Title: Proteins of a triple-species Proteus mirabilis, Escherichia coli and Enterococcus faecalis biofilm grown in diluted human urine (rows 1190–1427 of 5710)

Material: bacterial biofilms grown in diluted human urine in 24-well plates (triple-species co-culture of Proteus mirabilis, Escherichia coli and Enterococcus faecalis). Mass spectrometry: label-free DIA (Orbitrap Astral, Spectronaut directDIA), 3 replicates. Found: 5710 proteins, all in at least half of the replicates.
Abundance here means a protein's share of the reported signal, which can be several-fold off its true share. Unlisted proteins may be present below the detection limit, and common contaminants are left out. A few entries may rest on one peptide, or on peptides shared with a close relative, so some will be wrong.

1190. gppA – Guanosine-5'-triphosphate,3'-diphosphate pyrophosphatase from Proteus mirabilis [0.013%]
1191. WP_001091562.1 – putative acyl-CoA thioester hydrolase [0.013%]
1192. WP_002355875.1 – transcription antitermination factor NusB [0.013%]
1193. WP_000543585.1 – 4-hydroxy-tetrahydrodipicolinate reductase [0.013%]
1194. aroB – 3-dehydroquinate synthase from Proteus mirabilis [0.013%]
1195. WP_014525049.1 [0.013%]
1196. WP_001295827.1 – nucleoside-specific channel-forming protein Tsx [0.013%]
1197. WP_012367761.1 [0.013%]
1198. gcvP – Glycine dehydrogenase (decarboxylating) from Escherichia coli [0.013%]
1199. WP_002359350.1 – preprotein translocase subunit SecY [0.013%]
1200. WP_000207680.1 – argininosuccinate synthase [0.013%]
1201. WP_001296289.1 – IMP dehydrogenase [0.013%]
1202. mrnC – Mini-ribonuclease 3 from Enterococcus faecalis [0.013%]
1203. WP_002355240.1 – DUF4822 domain-containing protein [0.013%]
1204. WP_004245304.1 – LPS export ABC transporter ATP-binding protein [0.013%]
1205. WP_012367585.1 [0.013%]
1206. WP_004246661.1 – universal stress protein UspA [0.013%]
1207. WP_012368702.1 – dTDP-glucose 4,6-dehydratase [0.013%]
1208. WP_000428182.1 – TonB-dependent receptor [0.013%]
1209. WP_012601473.1 – oligopeptide ABC transporter substrate-binding protein OppA [0.013%]
1210. dapB – 4-hydroxy-tetrahydrodipicolinate reductase from Proteus mirabilis [0.013%]
1211. WP_001109213.1 – 3-deoxy-7-phosphoheptulonate synthase AroG [0.013%]
1212. WP_012368868.1 – VirB3 family type IV secretion system protein [0.013%]
1213. WP_001276309.1 – protein deglycase YajL [0.013%]
1214. WP_012367519.1 – TonB-dependent siderophore receptor [0.013%]
1215. WP_004248652.1 – LPS O-antigen length regulator Wzz(fepE) [0.013%]
1216. WP_001295380.1 – biosynthetic arginine decarboxylase [0.013%]
1217. WP_004249177.1 – bifunctional O-acetylhomoserine aminocarboxypropyltransferase/cysteine synthase [0.013%]
1218. WP_000016564.1 – undecaprenyldiphospho-muramoylpentapeptide beta-N-acetylglucosaminyltransferase [0.013%]
1219. WP_012368326.1 – glutathionylspermidine synthase family protein [0.013%]
1220. WP_004246819.1 – bifunctional GTP diphosphokinase/guanosine-3',5'-bis pyrophosphate 3'-pyrophosphohydrolase [0.013%]
1221. WP_004246867.1 – peptide deformylase [0.013%]
1222. WP_000817095.1 – L,D-transpeptidase LdtE [0.012%]
1223. WP_004246790.1 – phosphate ABC transporter substrate-binding protein PstS [0.012%]
1224. WP_000450588.1 – tRNA-binding protein [0.012%]
1225. WP_004246398.1 – glycine betaine/L-proline transporter ProP [0.012%]
1226. WP_000753936.1 – serine endoprotease DegP [0.012%]
1227. leuB – 3-isopropylmalate dehydrogenase from Escherichia coli [0.012%]
1228. fucA – L-fuculose phosphate aldolase from Escherichia coli [0.012%]
1229. WP_004242908.1 – RidA family protein [0.012%]
1230. WP_004244676.1 – intermembrane transport protein PqiB [0.012%]
1231. WP_000480245.1 – metal-dependent hydrolase [0.012%]
1232. WP_001151604.1 – phosphoglycerate dehydrogenase [0.012%]
1233. WP_002363261.1 – ABC transporter permease [0.012%]
1234. WP_001295833.1 – multidrug efflux RND transporter periplasmic adaptor subunit AcrA [0.012%]
1235. udk – Uridine kinase from Proteus mirabilis [0.012%]
1236. WP_001304288.1 – methyl-accepting chemotaxis protein II [0.012%]
1237. WP_080008743.1 [0.012%]
1238. WP_004251413.1 – fimbrial protein [0.012%]
1239. WP_000155661.1 – MmcQ/YjbR family DNA-binding protein [0.012%]
1240. WP_012368667.1 [0.012%]
1241. WP_004243160.1 – cysteine desulfurase SufS [0.012%]
1242. WP_021549257.1 [0.012%]
1243. WP_004245815.1 – gluconokinase [0.012%]
1244. fdhE – Protein FdhE homolog from Proteus mirabilis [0.012%]
1245. WP_004246043.1 – amino acid ABC transporter ATP-binding protein [0.012%]
1246. WP_004247073.1 – PTS system regulator TmaR [0.012%]
1247. WP_004245446.1 – methionine ABC transporter ATP-binding protein MetN [0.012%]
1248. WP_012368075.1 – NADH:flavin oxidoreductase/NADH oxidase [0.012%]
1249. WP_004246512.1 – membrane protein insertase YidC [0.012%]
1250. WP_000150543.1 – PTS mannose transporter subunit IIAB [0.012%]
1251. WP_000139091.1 – uroporphyrinogen-III C-methyltransferase [0.012%]
1252. WP_012368746.1 [0.012%]
1253. WP_000210878.1 – glutamine hydrolyzing CTP synthase [0.012%]
1254. gpmI – 2,3-bisphosphoglycerate-independent phosphoglycerate mutase from Escherichia coli [0.012%]
1255. WP_004242778.1 – long-chain-fatty-acid--CoA ligase FadD [0.012%]
1256. WP_004243254.1 – formyltetrahydrofolate deformylase [0.012%]
1257. WP_012367745.1 – 2,5-didehydrogluconate reductase DkgB [0.012%]
1258. WP_004243656.1 – YgdI/YgdR family lipoprotein [0.012%]
1259. WP_004245248.1 – YqjK-like family protein [0.012%]
1260. WP_001222871.1 – dipeptide ABC transporter substrate-binding protein DppA [0.012%]
1261. WP_012368279.1 [0.012%]
1262. WP_002357599.1 – tetratricopeptide repeat protein [0.012%]
1263. WP_004243179.1 – hemin ABC transporter substrate-binding protein [0.012%]
1264. WP_001266908.1 – D-amino acid dehydrogenase [0.012%]
1265. WP_004247807.1 – elongation factor P-like protein YeiP [0.012%]
1266. WP_012367674.1 – pyridoxal phosphatase [0.012%]
1267. WP_012368493.1 – lysine-sensitive aspartokinase 3 [0.012%]
1268. WP_004244825.1 – YggS family pyridoxal phosphate-dependent enzyme [0.012%]
1269. WP_000704419.1 – ATP-binding protein [0.012%]
1270. gshA – Glutamate--cysteine ligase from Proteus mirabilis [0.012%]
1271. WP_000018588.1 – phenylalanine--tRNA ligase subunit alpha [0.012%]
1272. WP_004251191.1 – amidohydrolase [0.012%]
1273. WP_004246069.1 – methylated-DNA--[protein]-cysteine S-methyltransferase [0.012%]
1274. WP_012368462.1 [0.012%]
1275. WP_000356797.1 – DUF4132 domain-containing protein YehI [0.012%]
1276. WP_012368596.1 – shikimate kinase AroK [0.012%]
1277. WP_000979977.1 – YmgD family protein [0.012%]
1278. WP_001296261.1 – YfcZ/YiiS family protein [0.012%]
1279. WP_012367888.1 – 2-hydroxyacid dehydrogenase [0.012%]
1280. WP_001295307.1 – Tol-Pal system beta propeller repeat protein TolB [0.012%]
1281. WP_004245668.1 – phosphoserine phosphatase [0.012%]
1282. nfo – Probable endonuclease 4 from Enterococcus faecalis [0.012%]
1283. WP_004245127.1 – ribose operon transcriptional repressor RbsR [0.012%]
1284. WP_012367972.1 – TonB system transport protein TonB [0.012%]
1285. WP_004245104.1 – cytochrome o ubiquinol oxidase subunit III [0.012%]
1286. atpB – ATP synthase subunit a from Proteus mirabilis [0.012%]
1287. WP_041707111.1 [0.012%]
1288. WP_000140327.1 – 30S ribosomal protein S1 [0.012%]
1289. WP_004249296.1 – multifunctional transcriptional regulator/nicotinamide-nucleotide adenylyltransferase/ribosylnicotinamide kinase NadR [0.012%]
1290. WP_002356050.1 – DNA repair protein RadA [0.012%]
1291. accD – Acetyl-coenzyme A carboxylase carboxyl transferase subunit beta from Escherichia coli [0.012%]
1292. WP_012368829.1 – MDR family oxidoreductase [0.012%]
1293. WP_000147339.1 – type VI secretion system ATPase TssH [0.012%]
1294. aspS – Aspartate--tRNA ligase from Proteus mirabilis [0.012%]
1295. WP_004244449.1 – molybdenum-dependent transcriptional regulator [0.012%]
1296. WP_000692760.1 – NADPH-dependent aldehyde reductase YahK [0.012%]
1297. WP_001052219.1 – F0F1 ATP synthase subunit B [0.012%]
1298. WP_004245715.1 – DUF4156 domain-containing protein [0.012%]
1299. WP_004249623.1 – LysM-like peptidoglycan-binding domain-containing protein [0.012%]
1300. WP_001187819.1 – arabinose ABC transporter ATP-binding protein AraG [0.012%]
1301. minE – Cell division topological specificity factor from Proteus mirabilis [0.012%]
1302. WP_001295593.1 – universal stress protein UspF [0.012%]
1303. fmt – Methionyl-tRNA formyltransferase from Proteus mirabilis [0.012%]
1304. WP_012368460.1 – lytic polysaccharide monooxygenase [0.012%]
1305. WP_000350058.1 – protein YcaR [0.012%]
1306. WP_000475719.1 – PTS glucose transporter subunit IIBC [0.012%]
1307. WP_004246795.1 – CsgG/HfaB family protein [0.012%]
1308. WP_002363908.1 – V-type ATPase subunit [0.012%]
1309. WP_001258675.1 – aspartate--tRNA ligase [0.012%]
1310. WP_004246075.1 – glycine betaine/L-proline ABC transporter ATP-binding protein ProV [0.012%]
1311. WP_001313630.1 – adenylate kinase [0.011%]
1312. WP_001277561.1 – serine O-acetyltransferase [0.011%]
1313. WP_004243902.1 – ATP-dependent RNA helicase SrmB [0.011%]
1314. zapB – Cell division protein ZapB from Proteus mirabilis [0.011%]
1315. WP_014525010.1 [0.011%]
1316. WP_000209353.1 – glycyl radical protein [0.011%]
1317. WP_000133040.1 – translation initiation factor IF-2 [0.011%]
1318. lacA – Galactose-6-phosphate isomerase subunit LacA from Enterococcus faecalis [0.011%, seen in 2 of 3]
1319. WP_000963841.1 – nucleoside-diphosphate kinase [0.011%]
1320. WP_306163061.1 – murein hydrolase activator NlpD [0.011%]
1321. WP_000342651.1 – NADP-dependent oxaloacetate-decarboxylating malate dehydrogenase [0.011%]
1322. WP_004242583.1 – fructosamine kinase family protein [0.011%]
1323. WP_000219193.1 – ATP-dependent RNA helicase SrmB [0.011%]
1324. WP_012368688.1 – elongation factor Tu [0.011%]
1325. WP_000555849.1 – formyltetrahydrofolate deformylase [0.011%]
1326. WP_004245837.1 – type III secretion system ATPase SctN [0.011%, seen in 2 of 3]
1327. WP_004247652.1 – type VI secretion system contractile sheath large subunit [0.011%]
1328. glpK – Glycerol kinase from Escherichia coli [0.011%]
1329. WP_004251042.1 – putative quinol monooxygenase [0.011%]
1330. WP_000070491.1 – two-component system response regulator NarL [0.011%]
1331. WP_004242632.1 – TRAP transporter permease [0.011%]
1332. rnb – Exoribonuclease 2 from Proteus mirabilis [0.011%]
1333. WP_004242775.1 – tRNA (adenosine(37)-N6)-threonylcarbamoyltransferase complex dimerization subunit type 1 TsaB [0.011%]
1334. WP_012367952.1 [0.011%]
1335. WP_004249903.1 – envelope stress sensor histidine kinase CpxA [0.011%]
1336. WP_012368066.1 – dihydroorotase [0.011%]
1337. WP_004245037.1 – ABC transporter ATP-binding protein [0.011%]
1338. WP_004245953.1 – ParA family protein [0.011%]
1339. WP_004244677.1 – membrane integrity-associated transporter subunit PqiC [0.011%]
1340. WP_004242561.1 – non-heme ferritin [0.011%]
1341. WP_004243781.1 – helix-turn-helix transcriptional regulator [0.011%]
1342. WP_000646033.1 – division/outer membrane stress-associated lipid-binding lipoprotein [0.011%]
1343. WP_000093271.1 – PTS mannitol transporter subunit IICBA [0.011%]
1344. WP_002363429.1 – YceD family protein [0.011%]
1345. plsB – Glycerol-3-phosphate acyltransferase from Proteus mirabilis [0.011%]
1346. ribH – 6,7-dimethyl-8-ribityllumazine synthase from Proteus mirabilis [0.011%]
1347. WP_000624295.1 – L-serine ammonia-lyase [0.011%]
1348. WP_004243747.1 – hypothetical protein [0.011%]
1349. WP_004242773.1 – RidA family protein [0.011%]
1350. WP_004248870.1 – glycerophosphodiester phosphodiesterase [0.011%]
1351. tsaD – tRNA N6-adenosine threonylcarbamoyltransferase from Proteus mirabilis [0.011%]
1352. rplV – Large ribosomal subunit protein uL22 from Proteus mirabilis [0.011%]
1353. WP_004242524.1 – helix-turn-helix transcriptional regulator [0.011%]
1354. WP_004243818.1 – tetratricopeptide repeat protein [0.011%]
1355. WP_012368106.1 [0.011%]
1356. WP_000263098.1 – DNA-directed RNA polymerase subunit beta [0.011%]
1357. WP_004249223.1 – SGNH/GDSL hydrolase family protein [0.011%]
1358. WP_002355012.1 – PepSY domain-containing protein [0.011%]
1359. smpB – SsrA-binding protein from Proteus mirabilis [0.011%]
1360. WP_002373575.1 [0.011%]
1361. rapA – RNA polymerase-associated protein RapA from Proteus mirabilis [0.011%]
1362. WP_000187442.1 – glucuronate isomerase [0.011%]
1363. frdC – Fumarate reductase subunit C from Proteus mirabilis [0.011%]
1364. WP_000922440.1 – phosphatidate cytidylyltransferase [0.011%]
1365. WP_000165876.1 – isochorismate family cysteine hydrolase YcaC [0.011%]
1366. WP_004243316.1 – stationary-phase-induced ribosome-associated protein [0.011%]
1367. WP_004244530.1 – SDR family oxidoreductase [0.011%]
1368. WP_004245293.1 – BolA family iron metabolism protein IbaG [0.011%]
1369. WP_004243144.1 – cyclopropane fatty acyl phospholipid synthase [0.011%]
1370. WP_001296286.1 – outer membrane protein assembly factor BamC [0.011%]
1371. WP_000106821.1 – hexitol phosphatase HxpB [0.011%]
1372. WP_001216531.1 – glycine betaine/L-proline ABC transporter substrate-binding protein ProX [0.011%]
1373. WP_002357262.1 – branched-chain amino acid aminotransferase [0.011%]
1374. efeO – Iron uptake system component EfeO from Escherichia coli [0.011%]
1375. WP_004244554.1 – ATP-dependent endonuclease [0.011%]
1376. WP_000589433.1 – 2',3'-cyclic-nucleotide 2'-phosphodiesterase [0.011%]
1377. WP_012367568.1 [0.011%]
1378. WP_000117881.1 – asparagine--tRNA ligase [0.011%]
1379. WP_012368126.1 – alpha-2-macroglobulin [0.011%]
1380. WP_000071137.1 – phosphoglucosamine mutase [0.011%]
1381. ung – Uracil-DNA glycosylase from Proteus mirabilis [0.011%]
1382. WP_001298414.1 – acetylglutamate kinase [0.011%]
1383. WP_004247549.1 – tol-pal system-associated acyl-CoA thioesterase [0.011%]
1384. WP_000166454.1 – arsenate reductase (glutaredoxin) [0.011%]
1385. WP_004245927.1 – homoserine O-succinyltransferase [0.011%]
1386. WP_004253041.1 – oligoribonuclease [0.011%]
1387. WP_012368149.1 – colicin transporter [0.011%]
1388. WP_001025326.1 – arginine--tRNA ligase [0.011%]
1389. WP_260646280.1 – 16S rRNA (guanine(966)-N(2))-methyltransferase RsmD [0.011%]
1390. metAS – Homoserine O-succinyltransferase from Escherichia coli [0.011%]
1391. tdc – L-tyrosine decarboxylase from Enterococcus faecalis [0.011%]
1392. WP_012368513.1 – ABC transporter ATP-binding protein [0.011%]
1393. WP_000351450.1 – oxygen-insensitive NAD(P)H nitroreductase [0.011%]
1394. WP_002358330.1 – histidine phosphatase family protein [0.011%]
1395. WP_012368022.1 [0.011%]
1396. WP_002413403.1 – ABC transporter ATP-binding protein [0.011%]
1397. WP_004246031.1 – PhoH family protein [0.011%]
1398. WP_012368881.1 – hypothetical protein [0.011%]
1399. WP_012368006.1 – murein tripeptide/oligopeptide ABC transporter ATP binding protein OppF [0.011%]
1400. panC – Pantothenate synthetase from Escherichia coli [0.011%]
1401. WP_000007515.1 – methylenetetrahydrofolate reductase [0.011%]
1402. WP_001245284.1 – phage sensitivity protein DcrB [0.011%]
1403. WP_170827684.1 – NADH-quinone oxidoreductase subunit NuoG [0.011%]
1404. WP_004245505.1 – N-acetylmuramoyl-L-alanine amidase AmiC [0.011%]
1405. WP_001350137.1 – 6-phospho-beta-glucosidase BglA [0.011%]
1406. WP_000062611.1 – 30S ribosomal protein S8 [0.011%]
1407. WP_000376337.1 – nucleoside permease NupC [0.011%]
1408. WP_012367558.1 – pyrroline-5-carboxylate reductase [0.011%]
1409. WP_012368042.1 [0.011%]
1410. WP_004246202.1 – anaerobic ribonucleoside-triphosphate reductase [0.011%]
1411. WP_001295883.1 – peptidoglycan-associated lipoprotein Pal [0.011%]
1412. WP_000719791.1 – isoprenoid biosynthesis glyoxalase ElbB [0.011%]
1413. WP_004249100.1 – dipeptide ABC transporter permease DppC [0.01%]
1414. WP_012368893.1 – type II toxin-antitoxin system RelE/ParE family toxin [0.01%]
1415. WP_001280386.1 – Xaa-Pro aminopeptidase [0.01%]
1416. rsgA – Small ribosomal subunit biogenesis GTPase RsgA from Proteus mirabilis [0.01%]
1417. carA – Carbamoyl phosphate synthase small chain from Escherichia coli [0.01%]
1418. WP_000588838.1 – ABC transporter ATP-binding protein [0.01%]
1419. WP_001443070.1 – chaperedoxin [0.01%]
1420. WP_004245814.1 – gluconate transporter [0.01%]
1421. WP_004242992.1 – DUF1283 family protein [0.01%]
1422. WP_012367679.1 [0.01%]
1423. WP_000843866.1 – glutamine ABC transporter substrate-binding protein GlnH [0.01%]
1424. WP_012367690.1 [0.01%]
1425. WP_004250187.1 – NupC/NupG family nucleoside CNT transporter [0.01%]
1426. WP_004248213.1 – ABC transporter ATP-binding protein [0.01%]
1427. mutS – DNA mismatch repair protein MutS from Proteus mirabilis [0.01%]